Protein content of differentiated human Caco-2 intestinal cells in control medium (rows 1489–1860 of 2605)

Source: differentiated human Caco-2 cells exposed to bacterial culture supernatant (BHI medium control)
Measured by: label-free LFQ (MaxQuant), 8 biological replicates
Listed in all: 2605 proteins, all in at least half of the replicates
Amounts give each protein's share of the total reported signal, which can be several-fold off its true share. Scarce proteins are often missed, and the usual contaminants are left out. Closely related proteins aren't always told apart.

| rank | symbol | accession | abundance (ppm) | found in |
| --- | --- | --- | --- | --- |
| 1489 | ACAD11 | Q709F0 | 93 | 8/8 |
| 1490 | ARL15 | Q9NXU5 | 93 | 8/8 |
| 1491 | NSFL1C | Q9UNZ2 | 93 | 8/8 |
| 1492 | FAM210A | Q96ND0 | 93 | 8/8 |
| 1493 | FLNC | Q14315 | 92 | 8/8 |
| 1494 | MCEE | Q96PE7 | 92 | 8/8 |
| 1495 | GPC3 | P51654 | 92 | 8/8 |
| 1496 | DYNC1LI1 | Q9Y6G9 | 92 | 8/8 |
| 1497 | EPPK1 | P58107 | 92 | 8/8 |
| 1498 | ISYNA1 | Q9NPH2 | 92 | 8/8 |
| 1499 | NUDCD2 | Q8WVJ2 | 91 | 8/8 |
| 1500 | CALML4 | Q96GE6 | 91 | 8/8 |
| 1501 | TIMM8A | O60220 | 90 | 5/8 |
| 1502 | HEXA | P06865 | 90 | 8/8 |
| 1503 | CPT1A | P50416 | 90 | 8/8 |
| 1504 | CLUH | O75153 | 90 | 8/8 |
| 1505 | NEDD4 | P46934 | 90 | 8/8 |
| 1506 | GCSH | P23434 | 90 | 8/8 |
| 1507 | PGM2 | Q96G03 | 90 | 8/8 |
| 1508 | SSRP1 | Q08945 | 90 | 8/8 |
| 1509 | TWF1 | Q12792 | 90 | 8/8 |
| 1510 | LAMP2 | P13473 | 90 | 8/8 |
| 1511 | PFKM | P08237 | 90 | 8/8 |
| 1512 | ROCK2 | O75116 | 90 | 8/8 |
| 1513 | VBP1 | P61758 | 89 | 6/8 |
| 1514 | HNRNPH3 | P31942 | 89 | 8/8 |
| 1515 | AGPS | O00116 | 89 | 8/8 |
| 1516 | C11orf54 | Q9H0W9 | 89 | 8/8 |
| 1517 | PSMC1 | P62191 | 89 | 8/8 |
| 1518 | NFS1 | Q9Y697 | 89 | 8/8 |
| 1519 | CPT2 | P23786 | 89 | 8/8 |
| 1520 | NAE1 | Q13564 | 89 | 8/8 |
| 1521 | AKAP1 | Q92667 | 89 | 8/8 |
| 1522 | PIP4K2C | Q8TBX8 | 89 | 8/8 |
| 1523 | MCU | Q8NE86 | 88 | 8/8 |
| 1524 | ARMC1 | Q9NVT9 | 88 | 7/8 |
| 1525 | CPOX | P36551 | 88 | 8/8 |
| 1526 | SNX6 | Q9UNH7 | 88 | 8/8 |
| 1527 | EIF4G2 | P78344 | 88 | 8/8 |
| 1528 | ACBD3 | Q9H3P7 | 88 | 8/8 |
| 1529 | TPP2 | P29144 | 88 | 8/8 |
| 1530 | TSPO | P30536 | 88 | 8/8 |
| 1531 | PCYT2 | Q99447 | 88 | 8/8 |
| 1532 | STX16 | O14662 | 88 | 8/8 |
| 1533 | MMUT | P22033 | 88 | 8/8 |
| 1534 | SUGT1 | Q9Y2Z0 | 88 | 8/8 |
| 1535 | ABCE1 | P61221 | 88 | 8/8 |
| 1536 | IDH3B | O43837 | 87 | 8/8 |
| 1537 | PSMB8 | P28062 | 87 | 8/8 |
| 1538 | PPT1 | P50897 | 87 | 8/8 |
| 1539 | COX7C | P15954 | 87 | 8/8 |
| 1540 | GTF2I | P78347 | 87 | 8/8 |
| 1541 | NUDCD1 | Q96RS6 | 87 | 8/8 |
| 1542 | RTCA | O00442 | 87 | 8/8 |
| 1543 | ASRGL1 | Q7L266 | 87 | 8/8 |
| 1544 | EDF1 | O60869 | 87 | 8/8 |
| 1545 | ITPA | Q9BY32 | 87 | 8/8 |
| 1546 | EPHX2 | P34913 | 87 | 8/8 |
| 1547 | OXSR1 | O95747 | 87 | 8/8 |
| 1548 | DHRS7B | Q6IAN0 | 87 | 8/8 |
| 1549 | SAMM50 | Q9Y512 | 87 | 8/8 |
| 1550 | VAMP3/VAMP2 | Q15836 | 87 | 8/8 |
| 1551 | SLC2A5 | P22732 | 87 | 7/8 |
| 1552 | CYP51A1 | Q16850 | 86 | 8/8 |
| 1553 | LSM2 | Q9Y333 | 86 | 8/8 |
| 1554 | GAA | P10253 | 86 | 8/8 |
| 1555 | HNRNPUL2 | Q1KMD3 | 86 | 8/8 |
| 1556 | NAPG | Q99747 | 86 | 8/8 |
| 1557 | LARS1 | Q9P2J5 | 86 | 8/8 |
| 1558 | CUL4A | Q13619 | 86 | 8/8 |
| 1559 | SCYL1 | Q96KG9 | 86 | 8/8 |
| 1560 | SNX5 | Q9Y5X3 | 86 | 8/8 |
| 1561 | STXBP3 | O00186 | 86 | 8/8 |
| 1562 | TJP2 | Q9UDY2 | 86 | 8/8 |
| 1563 | COPS5 | Q92905 | 86 | 8/8 |
| 1564 | GMPPB | Q9Y5P6 | 86 | 8/8 |
| 1565 | ESYT1 | Q9BSJ8 | 86 | 8/8 |
| 1566 | PRKAA1 | Q13131 | 85 | 8/8 |
| 1567 | MGMT | P16455 | 85 | 8/8 |
| 1568 | MBNL1/MBNL2 | Q9NR56 | 85 | 7/8 |
| 1569 | ALG12 | Q9BV10 | 85 | 8/8 |
| 1570 | LARP1 | Q6PKG0 | 85 | 8/8 |
| 1571 | MYO6 | Q9UM54 | 85 | 8/8 |
| 1572 | EEA1 | Q15075 | 85 | 8/8 |
| 1573 | COX6A1 | P12074 | 85 | 8/8 |
| 1574 | ATAD1 | Q8NBU5 | 85 | 8/8 |
| 1575 | MRPL21 | Q7Z2W9 | 85 | 8/8 |
| 1576 | SF3A2 | Q15428 | 84 | 8/8 |
| 1577 | P2RX4 | Q99571 | 84 | 8/8 |
| 1578 | CUL1 | Q13616 | 84 | 8/8 |
| 1579 | PFKFB2 | O60825 | 84 | 8/8 |
| 1580 | HAT1 | O14929 | 84 | 8/8 |
| 1581 | GSDME | O60443 | 84 | 8/8 |
| 1582 | SEC24D | O94855 | 84 | 8/8 |
| 1583 | STOM | P27105 | 84 | 8/8 |
| 1584 | TWF2 | Q6IBS0 | 84 | 8/8 |
| 1585 | ESYT2 | A0FGR8 | 84 | 8/8 |
| 1586 | HAAO | P46952 | 83 | 8/8 |
| 1587 | JPT2 | Q9H910 | 83 | 8/8 |
| 1588 | ALDH3A2 | P51648 | 83 | 8/8 |
| 1589 | VCL | P18206 | 83 | 8/8 |
| 1590 | CYB5A | P00167 | 83 | 8/8 |
| 1591 | PLPBP | O94903 | 83 | 8/8 |
| 1592 | DEK | P35659 | 83 | 8/8 |
| 1593 | EPB41L2 | O43491 | 83 | 8/8 |
| 1594 | CLIC4 | Q9Y696 | 83 | 8/8 |
| 1595 | MCCC1 | Q96RQ3 | 83 | 8/8 |
| 1596 | BCKDHA | P12694 | 83 | 8/8 |
| 1597 | TMEM41A | Q96HV5 | 83 | 8/8 |
| 1598 | GYS1 | P13807 | 83 | 8/8 |
| 1599 | SHPK | Q9UHJ6 | 82 | 8/8 |
| 1600 | TMEM38B | Q9NVV0 | 82 | 8/8 |
| 1601 | MGST2 | Q99735 | 82 | 8/8 |
| 1602 | SPATS2L | Q9NUQ6 | 82 | 8/8 |
| 1603 | CIAPIN1 | Q6FI81 | 82 | 8/8 |
| 1604 | TRIM25 | Q14258 | 82 | 8/8 |
| 1605 | PRKRA | O75569 | 82 | 7/8 |
| 1606 | CTBP1 | Q13363 | 82 | 8/8 |
| 1607 | MAGED2 | Q9UNF1 | 82 | 8/8 |
| 1608 | CHMP2A | O43633 | 82 | 8/8 |
| 1609 | SF3A3 | Q12874 | 81 | 8/8 |
| 1610 | CDC37 | Q16543 | 81 | 8/8 |
| 1611 | LAMTOR2 | Q9Y2Q5 | 81 | 8/8 |
| 1612 | PXMP4 | Q9Y6I8 | 81 | 6/8 |
| 1613 | LPGAT1 | Q92604 | 81 | 8/8 |
| 1614 | RPIA | P49247 | 81 | 8/8 |
| 1615 | PPP2R5D | Q14738 | 81 | 8/8 |
| 1616 | SDHC | Q99643 | 81 | 8/8 |
| 1617 | AP3D1 | O14617 | 81 | 8/8 |
| 1618 | CUL2 | Q13617 | 81 | 8/8 |
| 1619 | PTPA | Q15257 | 80 | 8/8 |
| 1620 | GOLT1B | Q9Y3E0 | 80 | 8/8 |
| 1621 | TSTD1 | Q8NFU3 | 80 | 8/8 |
| 1622 | ADPRS | Q9NX46 | 80 | 8/8 |
| 1623 | PLXNB2 | O15031 | 80 | 8/8 |
| 1624 | ITGA6 | P23229 | 80 | 8/8 |
| 1625 | CHID1 | Q9BWS9 | 80 | 8/8 |
| 1626 | DCTPP1 | Q9H773 | 80 | 8/8 |
| 1627 | VPS36 | Q86VN1 | 80 | 8/8 |
| 1628 | FAM98B | Q52LJ0 | 80 | 8/8 |
| 1629 | RER1 | O15258 | 80 | 8/8 |
| 1630 | GPA33 | Q99795 | 80 | 8/8 |
| 1631 | FCGRT | P55899 | 80 | 8/8 |
| 1632 | TMOD3 | Q9NYL9 | 80 | 8/8 |
| 1633 | GFUS | Q13630 | 80 | 8/8 |
| 1634 | UQCRFS1/UQCRFS1P1 | P47985 | 80 | 8/8 |
| 1635 | DTYMK | P23919 | 79 | 8/8 |
| 1636 | SF1 | Q15637 | 79 | 8/8 |
| 1637 | CEP164 | Q9UPV0 | 79 | 7/8 |
| 1638 | ATAD3A | Q9NVI7 | 79 | 8/8 |
| 1639 | TNS3 | Q68CZ2 | 79 | 6/8 |
| 1640 | BCCIP | Q9P287 | 79 | 8/8 |
| 1641 | RNF114 | Q9Y508 | 79 | 8/8 |
| 1642 | SGTA | O43765 | 79 | 8/8 |
| 1643 | GET3 | O43681 | 79 | 8/8 |
| 1644 | TMED1 | Q13445 | 79 | 8/8 |
| 1645 | ERGIC3 | Q9Y282 | 79 | 8/8 |
| 1646 | CMAS | Q8NFW8 | 79 | 8/8 |
| 1647 | KPNA6/KPNA5 | O60684 | 78 | 8/8 |
| 1648 | SCO1 | O75880 | 78 | 8/8 |
| 1649 | ATP6V1G1 | O75348 | 78 | 8/8 |
| 1650 | STAM/STAM2 | Q92783 | 78 | 8/8 |
| 1651 | RUVBL2 | Q9Y230 | 78 | 8/8 |
| 1652 | CPSF2 | Q9P2I0 | 78 | 4/8 |
| 1653 | PSPC1 | Q8WXF1 | 78 | 7/8 |
| 1654 | MAGT1 | Q9H0U3 | 78 | 6/8 |
| 1655 | DAP3 | P51398 | 78 | 8/8 |
| 1656 | SRP68 | Q9UHB9 | 78 | 8/8 |
| 1657 | PTPN1 | P18031 | 78 | 8/8 |
| 1658 | MAN2B1 | O00754 | 77 | 8/8 |
| 1659 | SF3B2 | Q13435 | 77 | 8/8 |
| 1660 | REXO2 | Q9Y3B8 | 77 | 8/8 |
| 1661 | MTCH1 | Q9NZJ7 | 77 | 8/8 |
| 1662 | TUBG2/TUBG1 | Q9NRH3 | 77 | 8/8 |
| 1663 | PDS5A | Q29RF7 | 77 | 8/8 |
| 1664 | PIGS | Q96S52 | 77 | 8/8 |
| 1665 | MRPS6 | P82932 | 77 | 8/8 |
| 1666 | DNAJB1 | P25685 | 77 | 8/8 |
| 1667 | ZC3H15 | Q8WU90 | 77 | 8/8 |
| 1668 | PKLR | P30613 | 77 | 8/8 |
| 1669 | MRPL19 | P49406 | 77 | 8/8 |
| 1670 | ERAP1 | Q9NZ08 | 77 | 8/8 |
| 1671 | RBM12 | Q9NTZ6 | 77 | 8/8 |
| 1672 | GBA1 | P04062 | 77 | 7/8 |
| 1673 | M6PR | P20645 | 77 | 8/8 |
| 1674 | SEPHS2 | Q99611 | 77 | 8/8 |
| 1675 | DBT | P11182 | 77 | 8/8 |
| 1676 | HMBS | P08397 | 77 | 8/8 |
| 1677 | SNTB1 | Q13884 | 77 | 8/8 |
| 1678 | YAP1 | P46937 | 77 | 8/8 |
| 1679 | LGALS3BP | Q08380 | 76 | 8/8 |
| 1680 | AHCYL1 | O43865 | 76 | 8/8 |
| 1681 | TOMM34 | Q15785 | 76 | 8/8 |
| 1682 | UBXN1 | Q04323 | 76 | 8/8 |
| 1683 | ELMOD2 | Q8IZ81 | 76 | 8/8 |
| 1684 | ATL2 | Q8NHH9 | 76 | 8/8 |
| 1685 | SLC19A3 | Q9BZV2 | 76 | 8/8 |
| 1686 | PDXP | Q96GD0 | 76 | 8/8 |
| 1687 | HSD3B1 | P14060 | 76 | 8/8 |
| 1688 | SPAG9 | O60271 | 76 | 8/8 |
| 1689 | SLC30A7 | Q8NEW0 | 76 | 8/8 |
| 1690 | UBXN7 | O94888 | 76 | 7/8 |
| 1691 | FAM136A | Q96C01 | 76 | 8/8 |
| 1692 | SEL1L | Q9UBV2 | 76 | 8/8 |
| 1693 | PTMA | P06454 | 76 | 7/8 |
| 1694 | ENSA/ARPP19 | O43768 | 75 | 8/8 |
| 1695 | NPTN | Q9Y639 | 75 | 8/8 |
| 1696 | UBXN4 | Q92575 | 75 | 8/8 |
| 1697 | ABI1 | Q8IZP0 | 75 | 8/8 |
| 1698 | LRBA | P50851 | 75 | 8/8 |
| 1699 | PM20D2 | Q8IYS1 | 75 | 8/8 |
| 1700 | CDK5RAP3 | Q96JB5 | 75 | 8/8 |
| 1701 | NUP210 | Q8TEM1 | 75 | 8/8 |
| 1702 | RAB11A | P62491 | 74 | 8/8 |
| 1703 | IFI35 | P80217 | 74 | 8/8 |
| 1704 | PPM1B | O75688 | 74 | 8/8 |
| 1705 | FAM151A | Q8WW52 | 74 | 8/8 |
| 1706 | LSM4 | Q9Y4Z0 | 74 | 8/8 |
| 1707 | LSM12 | Q3MHD2 | 74 | 8/8 |
| 1708 | SLC11A2 | P49281 | 74 | 8/8 |
| 1709 | PFAS | O15067 | 74 | 8/8 |
| 1710 | TMEM245 | Q9H330 | 74 | 8/8 |
| 1711 | TPMT | P51580 | 74 | 8/8 |
| 1712 | AQP11 | Q8NBQ7 | 74 | 8/8 |
| 1713 | ATP6V1H | Q9UI12 | 74 | 8/8 |
| 1714 | LYPLAL1 | Q5VWZ2 | 74 | 8/8 |
| 1715 | XPO5 | Q9HAV4 | 74 | 8/8 |
| 1716 | PLOD2 | O00469 | 74 | 8/8 |
| 1717 | HMGA1 | P17096 | 74 | 8/8 |
| 1718 | CYRIB | Q9NUQ9 | 74 | 8/8 |
| 1719 | SDR39U1 | Q9NRG7 | 73 | 8/8 |
| 1720 | TIMM9 | Q9Y5J7 | 73 | 8/8 |
| 1721 | OXSM | Q9NWU1 | 73 | 8/8 |
| 1722 | TMEM126A | Q9H061 | 73 | 8/8 |
| 1723 | PITRM1 | Q5JRX3 | 73 | 8/8 |
| 1724 | HMGB3 | O15347 | 73 | 8/8 |
| 1725 | PPIL1 | Q9Y3C6 | 73 | 8/8 |
| 1726 | NCSTN | Q92542 | 73 | 8/8 |
| 1727 | ALPG/ALPP | P10696 | 73 | 8/8 |
| 1728 | TOM1 | O60784 | 73 | 8/8 |
| 1729 | TCERG1 | O14776 | 73 | 8/8 |
| 1730 | NAGK | Q9UJ70 | 73 | 8/8 |
| 1731 | HACL1 | Q9UJ83 | 73 | 8/8 |
| 1732 | PPID | Q08752 | 72 | 8/8 |
| 1733 | ENAH | Q8N8S7 | 72 | 8/8 |
| 1734 | DLG1 | Q12959 | 72 | 8/8 |
| 1735 | CHCHD3 | Q9NX63 | 72 | 8/8 |
| 1736 | SQSTM1 | Q13501 | 72 | 7/8 |
| 1737 | ERGIC2 | Q96RQ1 | 72 | 8/8 |
| 1738 | VAMP8 | Q9BV40 | 72 | 8/8 |
| 1739 | PCCA | P05165 | 72 | 8/8 |
| 1740 | POFUT2 | Q9Y2G5 | 72 | 8/8 |
| 1741 | SNX4 | O95219 | 72 | 8/8 |
| 1742 | CLPP | Q16740 | 71 | 8/8 |
| 1743 | GBF1 | Q92538 | 71 | 8/8 |
| 1744 | SARNP | P82979 | 71 | 7/8 |
| 1745 | IPO9 | Q96P70 | 71 | 8/8 |
| 1746 | TMEM43 | Q9BTV4 | 71 | 8/8 |
| 1747 | GSTZ1 | O43708 | 71 | 8/8 |
| 1748 | NDUFAF7 | Q7L592 | 71 | 8/8 |
| 1749 | PIGT | Q969N2 | 71 | 8/8 |
| 1750 | SLC35A4 | L0R6Q1 | 71 | 8/8 |
| 1751 | RO60 | P10155 | 71 | 8/8 |
| 1752 | NCBP1 | Q09161 | 71 | 8/8 |
| 1753 | PPP2R2A | P63151 | 71 | 8/8 |
| 1754 | PGP | A6NDG6 | 71 | 8/8 |
| 1755 | NAGA | P17050 | 71 | 8/8 |
| 1756 | RAE1 | P78406 | 71 | 8/8 |
| 1757 | PXMP2 | Q9NR77 | 71 | 8/8 |
| 1758 | YIPF6 | Q96EC8 | 70 | 8/8 |
| 1759 | RUSF1 | Q96GQ5 | 70 | 8/8 |
| 1760 | NARS2 | Q96I59 | 70 | 8/8 |
| 1761 | NCLN | Q969V3 | 70 | 8/8 |
| 1762 | RBM4/RBM4B | Q9BWF3 | 70 | 8/8 |
| 1763 | USP9X | Q93008 | 70 | 8/8 |
| 1764 | CGN | Q9P2M7 | 70 | 8/8 |
| 1765 | PDCD4 | Q53EL6 | 70 | 8/8 |
| 1766 | PI4K2A | Q9BTU6 | 70 | 8/8 |
| 1767 | PTP4A2/PTP4A1 | Q12974 | 70 | 8/8 |
| 1768 | SWAP70 | Q9UH65 | 70 | 8/8 |
| 1769 | SLCO2B1 | O94956 | 70 | 8/8 |
| 1770 | DDX39A | O00148 | 70 | 8/8 |
| 1771 | PDE12 | Q6L8Q7 | 70 | 8/8 |
| 1772 | PRODH | O43272 | 70 | 8/8 |
| 1773 | CELF1 | Q92879 | 69 | 8/8 |
| 1774 | EMD | P50402 | 69 | 8/8 |
| 1775 | TTC1 | Q99614 | 69 | 8/8 |
| 1776 | ABAT | P80404 | 69 | 8/8 |
| 1777 | AFDN | P55196 | 69 | 8/8 |
| 1778 | ANP32E | Q9BTT0 | 69 | 7/8 |
| 1779 | RAB5A | P20339 | 69 | 8/8 |
| 1780 | SRRM1 | Q8IYB3 | 69 | 5/8 |
| 1781 | SEC11A | P67812 | 69 | 8/8 |
| 1782 | CUL5 | Q93034 | 69 | 8/8 |
| 1783 | MED13 | Q9UHV7 | 69 | 7/8 |
| 1784 | IST1 | P53990 | 69 | 8/8 |
| 1785 | ANPEP | P15144 | 69 | 8/8 |
| 1786 | AP3M1 | Q9Y2T2 | 69 | 8/8 |
| 1787 | PPM1G | O15355 | 69 | 8/8 |
| 1788 | BAG6 | P46379 | 69 | 8/8 |
| 1789 | SSR3 | Q9UNL2 | 69 | 8/8 |
| 1790 | CEACAM1 | P13688 | 69 | 8/8 |
| 1791 | COPS4 | Q9BT78 | 69 | 8/8 |
| 1792 | AK1 | P00568 | 69 | 8/8 |
| 1793 | SH3GL1 | Q99961 | 69 | 8/8 |
| 1794 | PRPSAP2 | O60256 | 69 | 8/8 |
| 1795 | DCTN2 | Q13561 | 69 | 8/8 |
| 1796 | CMBL | Q96DG6 | 69 | 8/8 |
| 1797 | SF3B4 | Q15427 | 68 | 8/8 |
| 1798 | WARS1 | P23381 | 68 | 8/8 |
| 1799 | SUPV3L1 | Q8IYB8 | 68 | 8/8 |
| 1800 | HS2ST1 | Q7LGA3 | 68 | 8/8 |
| 1801 | MCM2 | P49736 | 68 | 8/8 |
| 1802 | EPB41L5 | Q9HCM4 | 68 | 8/8 |
| 1803 | HGS | O14964 | 68 | 8/8 |
| 1804 | RBM47 | A0AV96 | 68 | 8/8 |
| 1805 | EIF2B1 | Q14232 | 67 | 8/8 |
| 1806 | COQ8A | Q8NI60 | 67 | 8/8 |
| 1807 | ARL3 | P36405 | 67 | 6/8 |
| 1808 | ARFGEF2 | Q9Y6D5 | 67 | 8/8 |
| 1809 | MIPEP | Q99797 | 67 | 8/8 |
| 1810 | MEAK7 | Q6P9B6 | 67 | 8/8 |
| 1811 | BRCC3 | P46736 | 67 | 8/8 |
| 1812 | PDPR | Q8NCN5 | 67 | 8/8 |
| 1813 | SEC63 | Q9UGP8 | 67 | 8/8 |
| 1814 | NHLRC2 | Q8NBF2 | 67 | 8/8 |
| 1815 | H3C1/H3-4/H3-7/… | P68431 | 67 | 6/8 |
| 1816 | LSR | Q86X29 | 67 | 8/8 |
| 1817 | CTNNBL1 | Q8WYA6 | 66 | 8/8 |
| 1818 | NEK7/NEK6 | Q8TDX7 | 66 | 8/8 |
| 1819 | RDH13 | Q8NBN7 | 66 | 8/8 |
| 1820 | ERMP1 | Q7Z2K6 | 66 | 8/8 |
| 1821 | WDR77 | Q9BQA1 | 66 | 7/8 |
| 1822 | OGFR | Q9NZT2 | 66 | 7/8 |
| 1823 | ZNF207 | O43670 | 66 | 8/8 |
| 1824 | APPL2 | Q8NEU8 | 66 | 8/8 |
| 1825 | MMAB | Q96EY8 | 66 | 8/8 |
| 1826 | VAC14 | Q08AM6 | 66 | 8/8 |
| 1827 | MYO7B | Q6PIF6 | 66 | 8/8 |
| 1828 | TMED5 | Q9Y3A6 | 66 | 8/8 |
| 1829 | ACOT8 | O14734 | 66 | 8/8 |
| 1830 | PRKCA | P17252 | 65 | 8/8 |
| 1831 | MRPL46 | Q9H2W6 | 65 | 7/8 |
| 1832 | RABL3 | Q5HYI8 | 65 | 8/8 |
| 1833 | SEPTIN8 | Q92599 | 65 | 8/8 |
| 1834 | PSMG1 | O95456 | 65 | 8/8 |
| 1835 | PCNP | Q8WW12 | 65 | 8/8 |
| 1836 | CSNK2A2 | P19784 | 65 | 8/8 |
| 1837 | LANCL1 | O43813 | 65 | 8/8 |
| 1838 | FAM98A | Q8NCA5 | 65 | 8/8 |
| 1839 | MAIP1 | Q8WWC4 | 65 | 8/8 |
| 1840 | PRKAG1 | P54619 | 65 | 8/8 |
| 1841 | IMPA1 | P29218 | 65 | 6/8 |
| 1842 | CPQ | Q9Y646 | 65 | 8/8 |
| 1843 | ABCB7 | O75027 | 65 | 8/8 |
| 1844 | PRPF8 | Q6P2Q9 | 64 | 8/8 |
| 1845 | TBRG4 | Q969Z0 | 64 | 8/8 |
| 1846 | ENPP1 | P22413 | 64 | 8/8 |
| 1847 | HIGD2A | Q9BW72 | 64 | 7/8 |
| 1848 | RMDN1 | Q96DB5 | 64 | 8/8 |
| 1849 | SRP54 | P61011 | 64 | 8/8 |
| 1850 | BCL2L13 | Q9BXK5 | 64 | 8/8 |
| 1851 | CLPB | Q9H078 | 64 | 7/8 |
| 1852 | DNM1L | O00429 | 64 | 8/8 |
| 1853 | CHMP1B | Q7LBR1 | 64 | 6/8 |
| 1854 | AP2S1 | P53680 | 64 | 7/8 |
| 1855 | PLCG1 | P19174 | 64 | 8/8 |
| 1856 | GBE1 | Q04446 | 64 | 8/8 |
| 1857 | GRWD1 | Q9BQ67 | 63 | 8/8 |
| 1858 | DNAJC19 | Q96DA6 | 63 | 8/8 |
| 1859 | CLTA | P09496 | 63 | 7/8 |
| 1860 | EPS8L3 | Q8TE67 | 63 | 8/8 |